# Dvl3 Segment polarity protein dishevelled homolog DVL-3, Mus musculus

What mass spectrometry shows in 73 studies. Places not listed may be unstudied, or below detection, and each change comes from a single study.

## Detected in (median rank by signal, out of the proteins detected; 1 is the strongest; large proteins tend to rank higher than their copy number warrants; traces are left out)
- primary neurons | no. 2300 of 9200 (1 study)
- lung fibroblasts | no. 2400 of 7100 (1 study)
- mast cells | no. 2600 of 6600 (1 study)
- podocytes | no. 3000 of 7400 (1 study)
- cardiac outflow tract | no. 2900 of 6200 (1 study)
- heart | no. 2700 of 5400 (4 studies, 95 to 3800)
- nucleus pulposus | no. 2500 of 4300 (1 study)
- NIH-3T3 cells | no. 3400 of 6800 (1 study)
- muscle stem cells | no. 3500 of 6900 (1 study)
- retina | no. 3800 of 7300 (1 study)
- large intestine | no. 3800 of 7300 (1 study)
- thalamus | no. 4200 of 8800 (1 study)
- stomach | no. 3900 of 7700 (2 studies, 3800 to 4100)
- heart left ventricle | no. 3300 of 5100 (1 study)
- cerebral cortex | no. 3800 of 6500 (2 studies, 2300 to 5400)
- skin fibroblasts | no. 3500 of 5400 (1 study)
- cortical neurons | no. 3700 of 5800 (2 studies, 2900 to 4500)
- embryo head | no. 4200 of 7400 (1 study)
- thoracic aorta | no. 4400 of 7900 (1 study)
- brain | no. 4300 of 7600 (6 studies, 3800 to 6700)
- embryonic fibroblasts | no. 4300 of 7200 (6 studies, 2600 to 5200)
- spinal cord stem cell cultures | no. 4600 of 7700 (1 study)
- pancreas | no. 4500 of 7400 (2 studies, 4100 to 4800)
- striatum | no. 4800 of 8300 (2 studies, 4500 to 5200)
- sciatic nerve | no. 4500 of 7100 (2 studies)
- hippocampus | no. 4400 of 6700 (3 studies, 4100 to 5800)
- posterior presomitic mesoderm | no. 4600 of 7400 (1 study)
- cerebellum | no. 4500 of 6900 (1 study)
- lung | no. 5000 of 8800 (4 studies, 4800 to 5200)
- CD8+ T cells | no. 4700 of 7200 (2 studies, 4600 to 4700)
- intestine | no. 4900 of 7800 (2 studies, 4700 to 5100)
- kidney | no. 5400 of 9400 (2 studies, 4500 to 6200)
- skeletal muscle | no. 4800 of 7500 (2 studies, 4100 to 5600)
- glomeruli | no. 5700 of 9700 (1 study)
- ovary | no. 5100 of 7900 (1 study)
- somites | no. 5000 of 7500 (1 study)
- anterior presomitic mesoderm | no. 5100 of 7500 (1 study)
- colon | no. 5700 of 9400 (2 studies, 5600 to 5900)
- dorsal root ganglion | no. 5600 of 8800 (2 studies, 5100 to 6200)

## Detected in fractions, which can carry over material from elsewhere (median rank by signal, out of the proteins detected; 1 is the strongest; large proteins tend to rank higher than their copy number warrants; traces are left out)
- bone marrow, membranes | no. 2000 of 8900 (1 study)

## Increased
- Pam3CSK4 priming then transfected Kdo2-lipid A vs untreated — immortalized bone-marrow-derived macrophages from mice — quantified only in Primed + Kdo2 (n=3)
- ethanol vs untreated, in wild-type cells — mouse kidney medullary (KM) cells — quantified only in WT EtOH (n=3)
- poly(I:C) (10 µg/ml, 24 h) vs untrained — macrophages differentiated in culture from mouse Hoxb8 progenitors with M-CSF — 2.3x (n=4)
- tirapazamine-resistant subline (kept in 5 µM tirapazamine) vs parental line — mouse MH22a hepatoma cells — 1.6x (n=3)
- early pachytene vs zygotene spermatocytes — sorted male germ cells from mouse testis — quantified only in Early pachytene (n=3)

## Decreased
- 4 weeks vs 1 week of age — brain of C57BL/6J mice — 1.9x (n=9)
- osmotic stress (sucrose 450 mosm/L, 24 h) vs control medium, both mock transfected — mouse embryonic fibroblast (MEF) cells — quantified only in mock control (n=5)
- osmotic stress (sucrose 450 mosm/L, 24 h) vs control medium, both Bpgm knockdown — mouse embryonic fibroblast (MEF) cells — quantified only in siBPGM control (n=5)
- zygotene vs leptotene spermatocytes — sorted male germ cells from mouse testis — quantified only in Leptotene (n=3)

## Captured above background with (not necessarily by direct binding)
- astrocyte TurboID pull-down vs tdTomato control pull-down, both PBS-injected — streptavidin pull-downs of biotinylated proteins from cortex of adult mice with astrocyte-specific AAV expression — quantified only in TurboID PBS (n=3)
- astrocyte TurboID pull-down vs tdTomato control pull-down, both LPS-injected — streptavidin pull-downs of biotinylated proteins from cortex of adult mice with astrocyte-specific AAV expression — 3.8x (n=3)
- FZD4-BioID pull-down vs GFP-BioID pull-down — streptavidin pull-downs of V5-FZD4-BioID from mouse bEnd.3 brain endothelial cells vs streptavidin pull-downs of GFP-BioID from mouse bEnd.3 brain endothelial cells — 3.2x (n=2)
- APEX2-CDK3 proximity labeling vs control AAV — biotin-phenol proximity-labeled streptavidin pull-downs from AAV-infected primary mouse cortical neurons — 3.6x (n=3)
- BirA*-Roquin-1 pull-down vs BirA* alone — streptavidin pull-downs of BirA*-fusion proximity labeling in mouse embryonic fibroblasts (MEFs) — 5.9x (n=4)
- PSD95 intrabody-TurboID vs control TurboID, AppNL-G-F mice, 6 months — biotinylated proteins captured from hippocampal CA1 pyramidal neurons of mice — 2.4x (n=4)
- Homer1 intrabody-TurboID vs control TurboID — biotinylated proteins captured from hippocampal CA1 pyramidal neurons of mice — 5x (n=4)
- BirA*-β-Pix proximity labelling vs BirA* control — streptavidin pull-downs of biotinylated proteins from mouse im-PSC-C2 pancreatic fibroblasts — 2x (n=3)
- TRF2 ChIP vs IgG ChIP — ChIP pull-downs of crosslinked chromatin from mouse liver — quantified only in TRF2 ChIP (n=4)
- Anxa1-Cre APEX2 pull-down vs Cre-negative control, Lrrk2 G2019S vehicle — streptavidin pull-downs of APEX2-biotinylated proteins from the striatum of adult mice with Anxa1-Cre-targeted dopamine axons — quantified only in G2019S vehicle (n=3)
- Anxa1-Cre APEX2 pull-down vs Cre-negative control, Lrrk2 G2019S vehicle — streptavidin pull-downs of APEX2-biotinylated proteins from the substantia nigra pars compacta of adult mice with Anxa1-Cre-targeted dopamine neurons — quantified only in G2019S vehicle (n=3)

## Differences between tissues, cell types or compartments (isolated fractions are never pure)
- nucleus vs whole cell input — mouse neural stem cells — 1.8x lower (n=4)
- nucleus vs cytosol — mouse neural stem cells — 1.7x lower (n=4)

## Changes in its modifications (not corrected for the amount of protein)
- S125 phosphorylation (Q61062): HBSS starvation (1 h) vs fed DMEM, in ULK1-re-expressing cells — ULK1/ULK2 double knockout mouse embryonic fibroblasts — 1.8x higher (n=5)
- S48 phosphorylation (Q61062): dexamethasone vs untreated, both insulin-stimulated — mouse 3T3-L1 adipocytes differentiated in culture — 1.5x lower (n=4)
- S48 phosphorylation (Q61062): antimycin A vs untreated, both insulin-stimulated — mouse 3T3-L1 adipocytes differentiated in culture — 1.9x lower (n=4)
- S48 phosphorylation (Q61062): antimycin A vs untreated, both unstimulated — mouse 3T3-L1 adipocytes differentiated in culture — 2x lower (n=4)
- S601 phosphorylation (Q61062): TrkC D240A;D242A knock-in vs wild type — cortex of 4-6 week-old mice — 2x lower (n=4)
- S697 phosphorylation (Q61062): 72 h of epiblast-like cell induction vs untreated — mouse embryonic stem cells (E14TG2a) differentiated towards epiblast-like cells — 3.1x lower (n=4)